# Catabolite gene activator Crp (crp) in Pseudomonas putida

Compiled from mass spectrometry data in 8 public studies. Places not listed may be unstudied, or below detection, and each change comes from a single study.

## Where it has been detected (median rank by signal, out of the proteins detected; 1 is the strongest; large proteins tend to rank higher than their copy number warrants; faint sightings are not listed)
- cultured cells [no. 900 of 1900 (6 studies, 530 to 1200)]

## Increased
- fleQ deletion vs parent strain, in engineered Pseudomonas putida KT2440 strain 2162 cells: 6.5× (n=4)
- 24 h vs 8 h in tubes, in Pseudomonas putida KT2440 engineered strain 2595: 1.6× (n=3)
- 50 uM PQQ vs DMSO, start-phase culture, in Pseudomonas putida KT2440 cells: 1.5× (n=4)
- acetate vs glucose as sole carbon source, in rhamnolipid-producing Pseudomonas putida JAG1 (KT2440 derivative) cells grown in M9 mineral medium: 1.8× (n=5)

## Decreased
- gacA deletion vs parent strain, in engineered Pseudomonas putida KT2440 strain 2162 cells: quantified only in parent 2162 (n=4)
- CRISPRi PP_0751+PP_4192 vs control strain, in Pseudomonas putida KT2440 CRISPRi strains engineered for isoprenol production: 4.8× (n=3)